Proteome of engineered Saccharomyces cerevisiae strains built for verazine biosynthesis (rows 1–220 of 1765)

Baker's yeast strains were engineered to make verazine, a plant steroidal alkaloid and precursor of the Hedgehog-pathway inhibitor cyclopamine. The cells were grown first on glucose using their native ergosterol pathway, then switched to galactose to induce extra copies of the mevalonate and lanosterol pathway genes and a heterologous cholesterol-to-verazine pathway. In the production stage, copper repressed the native ERG5 and ERG6 genes to divert sterol flux from ergosterol towards cholesterol. Data from whole-cell protein extracts of several of these engineered strains are combined here.

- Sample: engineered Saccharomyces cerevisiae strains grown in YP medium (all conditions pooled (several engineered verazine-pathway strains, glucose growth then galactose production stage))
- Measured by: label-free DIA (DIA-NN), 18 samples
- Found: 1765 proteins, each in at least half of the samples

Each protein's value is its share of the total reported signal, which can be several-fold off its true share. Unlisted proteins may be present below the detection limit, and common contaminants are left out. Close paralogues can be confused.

HSP26: 5.6%; TDH3: 4.3%; SSA1: 2.6%; TEF1: 2.3%; PGK1: 1.8%; HSC82: 1.7%; ENO2: 1.6%; HSP104: 1.3%; CDC19: 1.3%; PDC1: 1.2%; ATP2: 1.1%; HSP12: 0.89%; HSP60: 0.88%.
POR1: 0.87%; ALD4: 0.87%; ATP1: 0.86%; ADH2: 0.85%; SSC1: 0.83%; ACS1: 0.77%; CIT1: 0.77%; ADH1: 0.66%; SSE1: 0.62%; EFT1: 0.58%; LEU1: 0.57%; SSB2: 0.55%; MVD1: 0.52%.
ILV5: 0.51%; URA2: 0.51%; PCK1: 0.5%; ACH1: 0.49%; GPM1: 0.48%; FBA1: 0.48%; PIL1: 0.44%; QCR2: 0.42%; PET9: 0.41%; ENO1: 0.41%; MLS1: 0.4%; ACC1: 0.4%; FAS1: 0.39%.
TSA1: 0.37%; ACT1: 0.37%; FAS2: 0.35%; HSP78: 0.35%; MDH1: 0.34%; YEF3: 0.34%; ACO1: 0.34%; RPL4B: 0.34%; SOD1: 0.34%; HYP2: 0.34%; GND1: 0.33%; TDH1: 0.33%; COR1: 0.32%.
PGI1: 0.32%; KGD1: 0.32%; STI1: 0.32%; TIF1: 0.32%; SSA3: 0.32%; OM45: 0.3%; BMH2: 0.3%; RPS0A: 0.28%; HXK1: 0.28%; CDC48: 0.28%; RPS4A/RPS4B: 0.27%; GAL10: 0.27%; ERG12: 0.26%.
BAT1: 0.26%; ALD6: 0.25%; CPR1: 0.25%; TPI1: 0.25%; YHB1: 0.25%; LSP1: 0.24%; VMA1: 0.23%; SDH1: 0.23%; GLK1: 0.23%; RPS31: 0.23%; RPS3: 0.22%; KAR2: 0.22%; LEU4: 0.22%.
RPS5: 0.22%; GUT2: 0.21%; RPS9B: 0.21%; PFK1: 0.21%; FOX2: 0.21%; ICL1: 0.21%; RPP0: 0.2%; VMA2: 0.2%; RPS1B: 0.2%; RPS7A: 0.2%; ERG8: 0.2%; PET10: 0.2%; RPL8B: 0.19%.
HSP150: 0.19%; PMA1: 0.19%; RPL7A: 0.19%; IPP1: 0.19%; RTC3: 0.19%; gag: 0.19%, found in 13 of 18; ASC1: 0.18%; PRX1: 0.18%; IDH1: 0.18%; RPS17A/RPS17B: 0.18%; IDP2: 0.18%; WTM1: 0.18%; ILV2: 0.18%.
SSE2: 0.17%; PYC1: 0.17%; HXK2: 0.17%; HSP82: 0.17%; GPD1: 0.17%; TAL1: 0.17%; TKL1: 0.17%; SAH1: 0.17%; ADH3: 0.17%; RPL16B: 0.16%; RPL5: 0.16%; MCR1: 0.16%; SIS1: 0.16%.
SOD2: 0.16%; RNR4: 0.16%; HBT1: 0.16%; DPS1: 0.15%; RPL20A/RPL20B: 0.15%; OLA1: 0.15%; RPL3: 0.15%; PFK2: 0.15%; NDI1: 0.15%; RPS13: 0.15%; RPL13B/RPL13A: 0.15%; SSZ1: 0.15%; CYB2: 0.15%.
RPS24A/RPS24B: 0.14%; GUS1: 0.14%; GCY1: 0.14%; SHM2: 0.14%; MSC1: 0.14%; RPS16A/RPS16B: 0.14%; CAR2: 0.14%; RPL28: 0.14%; CHC1: 0.14%; ERG20: 0.14%; HSP10: 0.14%; GRS1: 0.14%; CYC1: 0.13%.
RNR2: 0.13%; PDI1: 0.13%; RPS2: 0.13%; MIR1: 0.13%; ATP3: 0.13%; RPS6A/RPS6B: 0.13%; CAT2: 0.13%; PSA1: 0.13%; GSP1/GSP2: 0.12%; RPL12A/RPL12B: 0.12%; PAB1: 0.12%; ADE3: 0.12%; ATP4: 0.12%.
SSA2: 0.12%; PGM2: 0.12%; RPL25: 0.12%; LPD1: 0.12%; RPS18A/RPS18B: 0.12%; ADE6: 0.12%; RPS14B: 0.12%; COF1: 0.12%; ATP5: 0.12%; NQM1: 0.12%; CAM1: 0.12%; LAT1: 0.12%; COX4: 0.12%.
TEF4: 0.12%; ASN1: 0.12%; PDA1: 0.12%; MDH3: 0.11%; RPL15A: 0.11%; BGL2: 0.11%; RPL10: 0.11%; YDL124W: 0.11%; ADE57: 0.11%; ARF1: 0.11%; KGD2: 0.11%; RPL11A/RPL11B: 0.11%; SSA4: 0.11%.
RPL2A/RPL2B: 0.11%; TPS1: 0.11%; ERG6: 0.11%; UGA1: 0.11%; YDJ1: 0.11%; RPN1: 0.11%; ARA1: 0.11%; ILV3: 0.11%; COX6: 0.11%; SCP160: 0.11%; RPL17A: 0.11%; RPL26B: 0.11%; GDH2: 0.11%.
RPP2B: 0.1%; PNC1: 0.1%; HTB1/HTB2: 0.1%; MET6: 0.1%; DUG1: 0.1%; RPL1A/RPL1B: 0.1%; COX2: 0.1%; SPG4: 0.1%; RPL19A/RPL19B: 0.1%; RPS22A/RPS22B: 0.1%; SES1: 0.1%; VAS1: 0.1%; YNK1: 0.099%.
PDB1: 0.098%; RPL6A: 0.098%; POX1: 0.098%; TRX2: 0.098%; ERG13: 0.097%; RPS27A: 0.097%; RIP1: 0.097%; ALA1: 0.097%; YNR034W-A: 0.096%; ADK1: 0.096%; HFD1: 0.096%; PDH1: 0.096%.

Besides glycolytic enzymes and chaperones, the most abundant proteins include stress and stationary-phase heat shock proteins (HSP26, HSP104, HSP12) and enzymes of respiration, gluconeogenesis and the glyoxylate cycle (ADH2, ACS1, PCK1, MLS1, ALD4). This pattern fits cells that have used up their fermentable sugar after a long two-stage culture. Diphosphomevalonate decarboxylase (MVD1) ranks high, which fits the engineered boost to the mevalonate pathway.